B3galt6, Beta-1,3-galactosyltransferase 6 in Mus musculus

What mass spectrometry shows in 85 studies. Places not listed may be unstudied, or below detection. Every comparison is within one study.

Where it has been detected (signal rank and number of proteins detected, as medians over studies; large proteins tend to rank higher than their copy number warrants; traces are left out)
forebrain excitatory neurons | #1800 of 4700 (1 study)
sperm | #1800 of 4600 (2 studies, 1100 to 2500)
small intestine | #2400 of 6900 (1 study)
colon epithelium (Mus musculus with Citrobacter rodentium) | #2500 of 6300 (1 study)
pancreatic islets | #2700 of 7200 (4 studies, 1700 to 3500)
activated CD4+ T cells | #2300 of 4400 (1 study)
MIN6 cells | #3400 of 8300 (1 study)
spinal cord stem cell cultures | #3300 of 7700 (1 study)
sublingual gland | #2500 of 3900 (1 study)
cortical cultures (Mus musculus with Human alphaherpesvirus 1) | #2600 of 4100 (1 study)
cortical cultures | #2700 of 4200 (1 study)
induced regulatory T cells | #2600 of 3800 (1 study)
naive CD4+ T cells | #2800 of 4500 (1 study)
posterior presomitic mesoderm | #3800 of 7400 (1 study)
cultured hippocampal neurons | #3000 of 4400 (1 study)
embryonic fibroblasts | #4100 of 7700 (7 studies, 3800 to 5700)
fibroblasts | #4100 of 7900 (1 study)
cortical neurons | #4000 of 7300 (2 studies, 3100 to 4900)
primary neurons | #4500 of 9200 (1 study)
cortical astrocytes | #3800 of 6500 (1 study)
somites | #4100 of 7500 (1 study)
colon epithelial cells | #4000 of 7300 (2 studies, 3600 to 4400)
anterior presomitic mesoderm | #4100 of 7500 (1 study)
microglia | #4000 of 7000 (1 study)
pancreas | #4100 of 7400 (2 studies, 4100 to 4200)
proximal colon | #3700 of 5900 (1 study)
liver sinusoidal endothelial cells | #3900 of 6500 (1 study)
CD8+ T cells | #4200 of 7700 (3 studies, 3700 to 5300)
pericytes | #3500 of 5000 (1 study)
Hepa 1-6 cells | #4300 of 7800 (1 study)
distal colon | #3800 of 6000 (1 study)
round spermatids | #4200 of 7000 (1 study)
prefrontal cortex | #4000 of 6200 (1 study)
thalamus | #4800 of 8800 (1 study)
retina | #3900 of 5800 (3 studies, 1800 to 4500)
N9 microglia | #4100 of 6300 (1 study)
kidney | #4200 of 6800 (1 study)
hematopoietic progenitor cells | #4200 of 6600 (1 study)
glomeruli | #5200 of 9700 (1 study)
Th2 cells | #4600 of 7200 (1 study)
NSC-34 cells | #4300 of 6300 (1 study)
lung fibroblasts | #4600 of 7100 (1 study)
podocytes | #4800 of 7400 (1 study)
B16-F10 cells | #4800 of 7400 (1 study)
CD4+ T cells | #4700 of 7100 (1 study)
hippocampus | #5100 of 8400 (1 study)
intestinal epithelial cells | #4800 of 7300 (1 study)
IMG microglial cells | #5100 of 7700 (2 studies, 4500 to 5600)
brain endothelial cells | #5000 of 7200 (1 study)
stomach | #4900 of 7100 (1 study)
brown adipose tissue | #5300 of 7900 (1 study)
brain | #5300 of 7700 (2 studies)
visceral adipose tissue | #5600 of 8700 (1 study)
hippocampal neurons | #5400 of 8000 (1 study)
subcutaneous adipose tissue | #5600 of 8700 (1 study)
colon | #6100 of 9400 (2 studies, 5600 to 6600)
hepatoma cells | #5900 of 8600 (1 study)
striatum | #6100 of 8800 (1 study)

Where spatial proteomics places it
endoplasmic reticulum and golgi apparatus | E14TG2a cells

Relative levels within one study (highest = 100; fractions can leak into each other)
fractions of neural stem cells: nucleus 100, whole 46, cytosol 17
fractions of 4T1 cells: motile vesicles 100, 2800 g pellet 44, blebbisomes 38, small extracellular vesicles 17, down to large extracellular vesicles 13

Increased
LPS + IL-4 stimulation vs naive — primary B cells from mouse lymph nodes, activated in culture — 6.3× (n=3)
activated vs naive — primary B cells from mouse lymph nodes — 2.9× (n=3)
LPS and IL-4 (24 h) vs naive — CD19+ B cells sorted from lymph nodes of adult C57BL/6 mice — 2.7× (n=3)
anti-CD40 (40 h) vs naive — B cells purified from lymph nodes of adult C57BL/6 mice — 1.6× (n=3)
anti-CD40 + IL-4 (40 h) vs naive — B cells purified from lymph nodes of adult C57BL/6 mice — 1.6× (n=3)
Compound 27 Elovl1 inhibitor (7 days) vs vehicle — membrane fraction of bone marrow cells from INR leukemic mice co-cultured with bone marrow endothelial cells — 1.6× (n=3)
CD3/CD28 activation for 24 h vs non-stimulated, empty vector — primary CD4+ T cells from mice transduced with an empty vector — 1.7× (n=4)
CD3/CD28 activation for 48 h vs non-stimulated, empty vector — primary CD4+ T cells from mice transduced with an empty vector — 1.7× (n=4)
wild-type C. rodentium-attached cells (6 dpi) vs uninfected — EpCAM+ colonic epithelial cells sorted from distal colon of C57BL/6 mice — 1.6× (n=3)
CRM12 C. rodentium-attached cells (6 dpi) vs uninfected — EpCAM+ colonic epithelial cells sorted from distal colon of C57BL/6 mice — 1.6× (n=3)
CYLD-deficient vs wild-type, day 4 of reprogramming — mouse embryonic fibroblasts and early iPSC colonies during reprogramming with Yamanaka factors — 2.1× (n=3)
Elp3 knockout vs control, both with 50 nM rapamycin — mouse EPP2 pancreatic cancer cells with doxycycline-induced Cas9 — 1.5× (n=5)
50 nM rapamycin (40 h) vs DMSO in Ctu1 knockout cells — mouse EPP2 pancreatic cancer cells with doxycycline-induced Cas9 — 1.6× (n=5)
wild-type Citrobacter rodentium infection vs uninfected — intestinal epithelial cells isolated from the colon of mice — 1.3× (n=2)
hepatocyte-specific Atg7 knockout vs control — cytoplasmic fraction of livers from 3-month-old C57BL/6 mice — 6.4×
hepatocyte Atg7 knockout with p62 S351A vs control — cytoplasmic fraction of livers from 3-month-old C57BL/6 mice — 6.9×
IgE, IL-4 and IL-33 vs untreated — cultured primary mouse mast cells — 1.6× (n=4)
beta-cell Atg7 knockout vs littermate control — islets of Langerhans from young adult mice — 2× (n=3)
zygotene vs leptotene spermatocytes — sorted male germ cells from mouse testis — 1.9× (n=3)

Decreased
trametinib plus nintedanib (3 days) vs untreated — secreted proteins in concentrated culture supernatant of mouse 9091 pancreatic cancer cells — 1.9× (n=3)
trametinib plus nintedanib (7 days) vs untreated — secreted proteins in concentrated culture supernatant of mouse 9091 pancreatic cancer cells — 2.1× (n=3)
4 weeks vs 1 week of age — brain of C57BL/6J mice — 1.7× (n=9)
72 h of epiblast-like cell induction vs untreated — mouse embryonic stem cells (E14TG2a) differentiated towards epiblast-like cells — 1.8× (n=4)
medium from Atg7 knockout adipocytes vs medium from wild type adipocytes, both on high-fat diet — medium conditioned for 24 h by gonadal white adipose tissue adipocytes from high-fat-diet-fed mice — 1.9× (n=4)
NPLC0393 vs no NPLC0393, both with CCl4 — liver of male C57BL/6 mice — 1.4× (n=3)
round spermatids vs late diplotene spermatocytes — sorted male germ cells from mouse testis — 1.7× (n=3)

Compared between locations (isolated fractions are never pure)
MoVes vs small EVs — extracellular vesicles from mouse 4T1 breast cancer cells — 6.2× higher (n=3)
MoVes vs large EVs — extracellular vesicles from mouse 4T1 breast cancer cells — 6.2× higher (n=3)
nucleus vs whole cell input — mouse neural stem cells — 2.1× higher (n=4)
nucleus vs cytosol — mouse neural stem cells — 5.9× higher (n=4)